Homo sapiens Ribosomal protein eL42-like (RPL36AL) (entries 1 to 278 of 556)

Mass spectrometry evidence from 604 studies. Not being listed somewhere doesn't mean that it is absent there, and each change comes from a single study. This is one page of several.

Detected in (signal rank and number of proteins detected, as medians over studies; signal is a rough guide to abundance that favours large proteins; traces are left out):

- IMR-90 cells [rank 130 of 7500 (1 study)]
- VL-17A cells [rank 240 of 6100 (1 study)]
- SEM cells [rank 360 of 8100 (1 study)]
- LGG275 astrocytoma cells [rank 300 of 5300 (1 study)]
- MFM223 and MDA-MB-231 cells [rank 350 of 6900 (1 study)]
- gingival fibroblasts (Homo sapiens with Human alphaherpesvirus 1) [rank 320 of 5200 (1 study)]
- HMy2.C1R cells [rank 440 of 7700 (1 study)]
- HEL cells [rank 380 of 5500 (1 study)]
- KM12C cells [rank 440 of 6800 (1 study)]
- OPM-2 cells [rank 520 of 8100 (1 study)]
- blastocyst [rank 450 of 5800 (1 study)]
- A549-ACE2 cells [rank 480 of 5700 (1 study)]
- LP-1 cells [rank 590 of 8100 (1 study)]
- skin organoid epidermis [rank 550 of 7100 (1 study)]
- A549-ACE2 cells (Homo sapiens with Severe acute respiratory syndrome-related coronavirus) [rank 500 of 5700 (1 study)]
- SW1463 cells [rank 620 of 8600 (1 study)]
- intermediate monocytes [rank 450 of 4100 (1 study)]
- Huh7 cells (Homo sapiens with Dengue virus) [rank 300 of 1800 (1 study)]
- TIG-3 cells [rank 580 of 6700 (1 study)]
- differentiated neural progenitor cells [rank 550 of 5900 (1 study)]
- A549-ACE2 cells (Homo sapiens with Severe acute respiratory syndrome coronavirus 2) [rank 540 of 5700 (1 study)]
- PSN1 cells [rank 680 of 8900 (1 study)]
- Jurkat cells [rank 590 of 6500 (11 studies, middle half 210 to 1000)]
- HaCaT cells (Homo sapiens with Human alphaherpesvirus 1) [rank 560 of 5800 (1 study)]
- valve interstitial cells [rank 670 of 7600 (1 study)]
- HaCaT cells [rank 590 of 5800 (5 studies, 420 to 1500)]
- SD-1 cells [rank 590 of 5700 (1 study)]
- H1299 cells [rank 690 of 7500 (2 studies, 600 to 780)]
- KM12SM cells [rank 650 of 6700 (1 study)]
- fibroblasts (Homo sapiens with Human betaherpesvirus 5) [rank 660 of 6900 (1 study)]
- granulosa cells [rank 550 of 4600 (2 studies, 370 to 740)]
- endothelial colony forming cells [rank 770 of 8300 (1 study)]
- hematopoietic stem cells [rank 500 of 3500 (1 study)]
- fibroblasts [rank 700 of 6800 (3 studies, 420 to 1500)]
- CD8+ CAR-T cells [rank 680 of 6400 (1 study)]
- low-grade serous ovarian carcinoma cell lines [rank 630 of 5500 (1 study)]
- cholangiocytes [rank 760 of 7500 (1 study)]
- SK-HEP-1 cells [rank 540 of 3600 (1 study)]
- RKO cells [rank 710 of 6300 (4 studies, 580 to 1200)]
- brain organoids (Homo sapiens with Oropouche virus) [rank 660 of 5200 (1 study)]
- peripheral blood mononuclear cells [rank 620 of 4500 (2 studies, 380 to 860)]
- medulloblastoma [rank 840 of 8200 (1 study)]
- C3A cells [rank 560 of 3400 (1 study)]
- A431/CCKBR cells [rank 570 of 3500 (1 study)]
- MCF10A cells [rank 810 of 7200 (5 studies, 350 to 4500)]
- SupT1 cells [rank 460 of 2300 (1 study)]
- EOL-1 cells [rank 740 of 5900 (1 study)]
- medulloblastoma tumor [rank 880 of 8300 (1 study)]
- HEK293 cells [rank 820 of 7100 (21 studies, middle half 280 to 2100)]
- pancreatic stellate cells [rank 310 of 1000 (1 study)]
- Huh7 cells [rank 820 of 6900 (9 studies, middle half 360 to 3800)]
- GAMG cells [rank 850 of 7400 (1 study)]
- epithelial cells [rank 530 of 2900 (1 study)]
- H226 cells [rank 560 of 3100 (1 study)]
- SET-2 cells [rank 770 of 5900 (1 study)]
- CD8+ T cells [rank 500 of 2500 (2 studies)]
- Ramos cells [rank 840 of 6700 (2 studies, 170 to 1500)]
- colon organoids [rank 880 of 7500 (1 study)]
- induced hepatocytes [rank 780 of 5900 (1 study)]
- iPSC-derived neurons [rank 750 of 5400 (2 studies, 580 to 930)]
- HEL92.1.7 cells [rank 790 of 5800 (1 study)]
- MEG-01 cells [rank 900 of 7300 (2 studies, 54 to 1700)]
- microglia [rank 900 of 7200 (1 study)]
- T cells [rank 660 of 3900 (4 studies, 350 to 1200)]
- SCC-25 cells [rank 600 of 3300 (1 study)]
- trophectoderm-like cells [rank 980 of 8600 (1 study)]
- endometrium [rank 670 of 4000 (1 study)]
- UT-7 cells [rank 820 of 5900 (1 study)]
- OE33 cells [rank 790 of 5500 (1 study)]
- myotubes [rank 660 of 3700 (2 studies, 450 to 860)]
- SIG-M5 cells [rank 830 of 5800 (1 study)]
- OCI-AML5 cells [rank 840 of 5900 (1 study)]
- hESC-derived organoids [rank 920 of 7200 (1 study)]
- CD4+ CAR-T cells [rank 780 of 5100 (1 study)]
- Huh7 cells (Homo sapiens with Zika virus) [rank 470 of 1800 (1 study)]
- HepG2 cells [rank 970 of 7800 (10 studies, middle half 820 to 1100)]
- PC-3 cells [rank 930 of 6900 (3 studies, 480 to 3400)]
- Ishikawa cells [rank 930 of 6800 (1 study)]
- pancreatic islets [rank 770 of 4700 (3 studies, 710 to 1000)]
- bile duct [rank 340 of 880 (1 study)]
- intrahepatic cholangiocarcinoma cell lines [rank 590 of 2700 (1 study)]
- brain microvascular endothelial cells [rank 880 of 5900 (2 studies, 870 to 900)]
- PLB-985 cells [rank 890 of 5900 (1 study)]
- NT2-D1 cells [rank 810 of 4800 (1 study)]
- MOLM-13 cells [rank 1000 of 7600 (2 studies, 880 to 1200)]
- EBC-1 cells [rank 990 of 7100 (1 study)]
- PL-21 cells [rank 910 of 5700 (1 study)]
- meibomian gland carcinoma cells [rank 730 of 3800 (1 study)]
- OCI-AML2 cells [rank 870 of 5200 (2 studies, 840 to 900)]
- HUVEC [rank 1100 of 8500 (3 studies, 740 to 1500)]
- SW480 cells [rank 980 of 6700 (6 studies, 210 to 2900)]
- N/TERT keratinocytes [rank 820 of 4700 (1 study)]
- MV4-11 cells [rank 1000 of 7000 (4 studies, 960 to 1400)]
- DLD-1 cells [rank 990 of 6600 (5 studies, 580 to 1200)]
- OV81.2 cells [rank 1000 of 7200 (1 study)]
- MIA PaCa-2 cells [rank 940 of 5800 (6 studies, 660 to 4700)]
- Mono-Mac-6 cells [rank 970 of 6000 (1 study)]
- skeletal muscle myotubes [rank 750 of 3600 (1 study)]
- DU145 cells [rank 1000 of 6200 (2 studies, 580 to 1400)]
- RS4;11 cells [rank 970 of 5800 (1 study)]
- colon goblet cells [rank 1100 of 6800 (1 study)]
- SK-N-BE(2) cells [rank 1100 of 6800 (2 studies, 940 to 1200)]
- kidney endothelial cells [rank 1200 of 8500 (1 study)]
- SKOV3-IP1 cells [rank 1000 of 6300 (1 study)]
- HepaRG cells [rank 610 of 2200 (3 studies, 480 to 1300)]
- KG-1 cells [rank 1000 of 6000 (1 study)]
- OMM2.3 cells [rank 760 of 3300 (1 study)]
- THP-1 macrophages [rank 990 of 5500 (5 studies, 330 to 1400)]
- K562 cells [rank 1100 of 7000 (11 studies, middle half 710 to 1500)]
- OCI-AML3 cells [rank 880 of 4300 (3 studies, 540 to 2600)]
- T-ALL cells [rank 1200 of 7500 (1 study)]
- ME-1 cells [rank 1000 of 5800 (1 study)]
- THP-1 cells [rank 1000 of 6100 (9 studies, middle half 670 to 1300)]
- iPSC-derived macrophages [rank 980 of 5300 (3 studies, 790 to 4500)]
- anus [rank 680 of 2600 (1 study)]
- Kasumi-1 cells [rank 1000 of 5900 (1 study)]
- UMRC-2 cells [rank 660 of 2400 (1 study)]
- lung tumor [rank 990 of 5300 (2 studies, 890 to 1100)]
- U2OS cells [rank 1200 of 7400 (9 studies, middle half 820 to 2700)]
- liver spheroids [rank 820 of 3600 (2 studies, 800 to 850)]
- bone marrow plasma cells [rank 970 of 4900 (2 studies, 610 to 1300)]
- imBMEP-A cells [rank 820 of 3500 (1 study)]
- MM.1S cells [rank 1100 of 5900 (5 studies, 360 to 3000)]
- iPSC-derived cardiac cells [rank 1100 of 6800 (1 study)]
- DKFZ-BT40 cells [rank 1000 of 5600 (1 study)]
- NB4 cells [rank 1100 of 6000 (1 study)]
- THP-1 cells (Homo sapiens with Semliki Forest virus) [rank 990 of 4900 (1 study)]
- Huh7 cells (Homo sapiens with Poliovirus) [rank 600 of 1800 (1 study)]
- lung endothelial cells [rank 1300 of 8500 (1 study)]
- activated CD4+ T cells [rank 840 of 3400 (1 study)]
- AGS cells [rank 1100 of 5300 (3 studies, 940 to 3100)]
- olfactory mucosa [rank 840 of 3300 (1 study)]
- neural stem cells [rank 1300 of 8400 (2 studies, 1100 to 1600)]
- peripheral blood leukemia cells [rank 1100 of 5700 (2 studies)]
- DAOY cells [rank 1200 of 7000 (1 study)]
- HCT116 cells [rank 1100 of 6000 (15 studies, middle half 720 to 2200)]
- KGN cells [rank 910 of 3800 (2 studies, 820 to 1000)]
- bronchial epithelial cells (Homo sapiens with Severe acute respiratory syndrome coronavirus 2) [rank 1100 of 5400 (1 study)]
- jejunal mucosa [rank 1200 of 6400 (1 study)]
- bronchial epithelial cells [rank 1000 of 4600 (2 studies)]
- OV231 cells [rank 1300 of 7200 (1 study)]
- A549 cells [rank 1200 of 6400 (16 studies, middle half 920 to 1700)]
- umbilical vein endothelial cells [rank 1100 of 5600 (4 studies, 840 to 1800)]
- amniotic fluid cells [rank 790 of 2700 (1 study)]
- KG-1a cells [rank 1200 of 6000 (1 study)]
- pancreas [rank 910 of 3600 (4 studies, 360 to 1200)]
- SUM159PT cells [rank 1200 of 6400 (3 studies, 180 to 3300)]
- brain endothelial cells [rank 1400 of 8500 (1 study)]
- Caco-2 cells [rank 1000 of 4500 (3 studies, 750 to 4900)]
- stratum corneum [rank 920 of 3500 (1 study)]
- naive T cells [rank 1100 of 5400 (1 study)]
- ovary [rank 930 of 3600 (2 studies, 580 to 1300)]
- LUHMES cells [rank 1100 of 4700 (2 studies, 850 to 1300)]
- exocrine pancreas parenchyma [rank 780 of 2500 (1 study)]
- induced regulatory T cells [rank 920 of 3500 (1 study)]
- tonsil [rank 740 of 2200 (1 study)]
- ML-2 cells [rank 1200 of 5800 (1 study)]
- blood outgrowth endothelial cells [rank 1500 of 8300 (1 study)]
- pancreatic β-like cell spheroids [rank 780 of 2400 (1 study)]
- bronchial epithelial cells (Homo sapiens with Severe acute respiratory syndrome-related coronavirus) [rank 1200 of 5400 (1 study)]
- SKM-1 cells [rank 1200 of 6000 (1 study)]
- liver endothelial cells [rank 1500 of 8400 (1 study)]
- EGI-1 cells [rank 1200 of 5800 (1 study)]
- kidney organoids [rank 1100 of 4200 (1 study)]
- hepatocytes [rank 1100 of 4100 (5 studies, 620 to 1700)]
- intestinal organoid monolayers (Homo sapiens with microbial community) [rank 1300 of 6300 (1 study)]
- SK-MEL-239 cells [rank 1100 of 4700 (1 study)]
- HFFF-TERT fibroblasts (Homo sapiens with Human betaherpesvirus 5) [rank 1400 of 7000 (2 studies, 1100 to 1800)]
- MM6 cells [rank 1300 of 5900 (1 study)]
- B cells [rank 750 of 2000 (1 study)]
- KCNR cells [rank 1600 of 8700 (1 study)]
- naive B cells [rank 980 of 3300 (2 studies, 930 to 1000)]
- HFFF-TERT fibroblasts (Homo sapiens with human cytomegalovirus) [rank 1300 of 5800 (1 study)]
- SW620 cells [rank 1400 of 6700 (4 studies, 820 to 2800)]
- primary hepatocytes [rank 1200 of 4900 (3 studies, 800 to 1700)]
- H9 embryonic stem cells [rank 1200 of 4600 (1 study)]
- adipose-derived stem cells [rank 970 of 3100 (1 study)]
- cardiac fibroblasts [rank 1100 of 3900 (1 study)]
- fibroblasts (Homo sapiens with human cytomegalovirus) [rank 1400 of 6600 (1 study)]
- KM12 cells [rank 1300 of 5500 (2 studies, 190 to 2400)]
- thoracic aorta [rank 1500 of 6800 (1 study)]
- lymph node [rank 790 of 2000 (1 study)]
- LX-2 cells [rank 1500 of 7300 (2 studies, 110 to 2900)]
- jejunal enteroids [rank 1500 of 6700 (1 study)]
- OVCAR-3 cells [rank 1700 of 8700 (2 studies, 1500 to 1900)]
- dermal fibroblasts [rank 1100 of 4000 (5 studies, 380 to 1600)]
- transplanted colon organoids [rank 1200 of 4700 (1 study)]
- RD cells (Homo sapiens with Enterovirus A71) [rank 930 of 2600 (1 study)]
- podocytes [rank 940 of 2700 (2 studies, 340 to 1500)]
- HFF-1 cells [rank 1300 of 4700 (4 studies, 750 to 2700)]
- keratinocytes [rank 1100 of 3900 (4 studies, 750 to 1300)]
- AML cells [rank 1500 of 6300 (2 studies, 1100 to 1900)]
- epidermal keratinocytes [rank 1100 of 3400 (2 studies, 620 to 1500)]
- MAST109 cells [rank 1700 of 8700 (1 study)]
- HGEK-16 gingival keratinocytes (Homo sapiens with Aggregatibacter actinomycetemcomitans) [rank 1100 of 3300 (1 study)]
- HCT-15 cells [rank 1400 of 5900 (2 studies, 1000 to 1900)]
- neural progenitor cells [rank 1600 of 7500 (2 studies, 880 to 2300)]
- AMO-1 cells [rank 1400 of 5300 (1 study)]
- C-33 A cells [rank 700 of 1400 (1 study)]
- conventional CD4+ T cells [rank 1000 of 3000 (1 study)]
- heart [rank 1100 of 3500 (2 studies, 1000 to 1200)]
- WM-266-4 cells [rank 950 of 2500 (1 study)]
- VCaP cells [rank 1500 of 6300 (2 studies, 1300 to 1700)]
- rectal cancer [rank 1200 of 4000 (1 study)]
- BT-20 cells [rank 1700 of 8100 (1 study)]
- liver [rank 1400 of 5200 (10 studies, middle half 1200 to 2400)]
- memory T cells [rank 1400 of 5500 (1 study)]
- adrenal gland [rank 1400 of 4900 (2 studies, 920 to 1800)]
- HD-MB03 cells [rank 1300 of 4300 (2 studies, 890 to 1700)]
- cultured cancer cells [rank 1800 of 8300 (1 study)]
- U-87 MG cells [rank 1800 of 7900 (2 studies, 1100 to 2400)]
- Hs 578T cells [rank 1500 of 5800 (1 study)]
- colorectal tumor [rank 1300 of 4000 (3 studies, 650 to 2200)]
- CD3+ T cells [rank 1100 of 3100 (1 study)]
- BE(2)-C cells [rank 1500 of 5400 (2 studies, 800 to 2200)]
- MCF-7 cells [rank 1600 of 6500 (12 studies, middle half 750 to 3300)]
- sperm [rank 1600 of 6300 (2 studies, 660 to 2500)]
- monocyte-derived macrophages [rank 1500 of 5700 (5 studies, 830 to 4000)]
- breast tumor [rank 1500 of 5800 (2 studies, 1500 to 1600)]
- HGEK-16 gingival keratinocytes [rank 1100 of 3100 (1 study)]
- liver metastasis [rank 1700 of 7000 (1 study)]
- HFF-1 cells (Homo sapiens with Monkeypox virus) [rank 1100 of 3000 (1 study)]
- skin [rank 1400 of 4700 (3 studies, 760 to 2800)]
- kidney tubules [rank 1500 of 5000 (1 study)]
- HGEK-16 gingival keratinocytes (Homo sapiens with Aggregatibacter aphrophilus) [rank 1200 of 3300 (1 study)]
- PEO1 cells [rank 1600 of 6300 (1 study)]
- germinal vesicle oocytes [rank 1600 of 6000 (1 study)]
- ARPE-19 cells [rank 1700 of 6600 (2 studies, 690 to 2700)]
- lung [rank 1800 of 7300 (4 studies, 760 to 2300)]
- nasal mucosa [rank 1300 of 4000 (1 study)]
- aortic endothelial cells [rank 1700 of 6100 (2 studies, 1300 to 2000)]
- HL-60 cells [rank 1600 of 5500 (2 studies, 1500 to 1700)]
- THP-1 cells (Homo sapiens with Mycobacterium marinum) [rank 1200 of 3100 (1 study)]
- brainstem [rank 1400 of 4000 (1 study)]
- colon [rank 1400 of 4300 (5 studies, 440 to 1800)]
- iPSC-derived microglia [rank 1800 of 6700 (2 studies, 850 to 2700)]
- regulatory T cells [rank 1200 of 3100 (1 study)]
- exocrine pancreas [rank 1700 of 5800 (2 studies, 580 to 2700)]
- sensorimotor cortex [rank 1200 of 3200 (1 study)]
- 22Rv1 cells [rank 1700 of 5800 (4 studies, 380 to 3100)]
- iPSC-derived cardioids [rank 1500 of 4600 (1 study)]
- cardiac endothelial cells [rank 2000 of 8400 (1 study)]
- HSC-6 cells [rank 1300 of 3200 (1 study)]
- thyroid [rank 970 of 1900 (2 studies, 860 to 1100)]
- A2780 cells [rank 2000 of 7600 (2 studies, 1600 to 2300)]
- thrombus [rank 1100 of 2300 (1 study)]
- Calu-3 cells (Homo sapiens with Severe acute respiratory syndrome coronavirus 2) [rank 1800 of 5800 (2 studies, 870 to 2700)]
- HGEK-16 gingival keratinocytes (Homo sapiens with Aggregatibacter aphrophilus with Aggregatibacter actinomycetemcomitans) [rank 1300 of 3300 (1 study)]
- HPNE cells [rank 1600 of 4900 (1 study)]
- middle temporal gyrus [rank 1300 of 3200 (1 study)]
- CHLA-266 cells [rank 1200 of 2700 (1 study)]
- HT-1080 cells [rank 1600 of 4500 (2 studies, 690 to 2400)]
- lung adenocarcinoma cells [rank 2000 of 7100 (2 studies, 1500 to 2500)]
- iPSC-derived myoblasts [rank 1800 of 5700 (1 study)]
- occipital cortex [rank 1500 of 3800 (1 study)]
- SNU-387 cells [rank 1900 of 6300 (2 studies, 440 to 3400)]
- meninges [rank 1200 of 2400 (1 study)]
- prostate cancer cells [rank 2200 of 8400 (2 studies, 1400 to 3100)]
- pluripotent stem cell-derived neurons [rank 1600 of 4100 (1 study)]
- hepatocyte spheroids [rank 1500 of 3700 (1 study)]
- frontal cortex [rank 1800 of 5300 (2 studies, 1700 to 1900)]
- bone marrow mesenchymal progenitor cells [rank 1500 of 3500 (1 study)]
- air-liquid interface bronchial epithelial cultures (Homo sapiens with Rhinovirus C) [rank 1100 of 1900 (1 study)]
- HAP1 cells [rank 2100 of 7100 (6 studies, 310 to 4800)]
- Mast97 cells [rank 2400 of 8700 (1 study)]
- CD4+CCR6+ T cells [rank 1800 of 5000 (1 study)]
- cartilage chondrocytes [rank 1400 of 3100 (1 study)]
- MDA-MB-231 cells [rank 1700 of 4100 (14 studies, middle half 880 to 2100)]
- ovarian tumor [rank 2100 of 6800 (2 studies, 950 to 3300)]
- 143B cells [rank 1700 of 4500 (1 study)]
- melanoma [rank 2200 of 7300 (3 studies, 970 to 4200)]
- seminal vesicle [rank 1100 of 1800 (1 study)]
- BJ-5ta cells [rank 2100 of 6400 (1 study)]
- iPSC-derived astrocytes [rank 2200 of 6900 (2 studies, 390 to 4000)]
- astrocytes [rank 1800 of 4800 (2 studies, 420 to 3200)]
- HT-29 cells [rank 2400 of 8600 (2 studies, 2200 to 2700)]
- LNCaP cells [rank 2000 of 6000 (3 studies, 610 to 2400)]
- BT-549 cells [rank 1700 of 4100 (2 studies, 1200 to 2200)]